sdrH Serine-aspartate repeat family protein, SdrH, Staphylococcus aureus

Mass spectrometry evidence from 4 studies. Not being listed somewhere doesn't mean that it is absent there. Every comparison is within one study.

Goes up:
- crizotinib (0.5x MIC, 1 h) vs untreated — S. aureus Newman cultured in TSB — 2x (n=3)
- 6 µM L15 (5 h) vs DMSO — Staphylococcus aureus USA300 Lac (JE2) cells — 3x (n=4)
- 6 h vs 3 h of growth — cells of Staphylococcus aureus USA300 LAC grown in TSB — 2.6x (n=4)
- 16 h vs 3 h of growth — cells of Staphylococcus aureus USA300 LAC grown in TSB — 3x (n=4)

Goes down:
- xdrA mutant vs wild type, stationary phase (15 h) — secreted proteins (TCA-precipitated culture supernatant) of Staphylococcus aureus USA300 LAC grown in TSB for 15 h — 1.7x (n=3)
- 16 h vs 3 h of growth — secreted proteins from Staphylococcus aureus USA300 LAC cultures grown in TSB — 1.8x (n=4)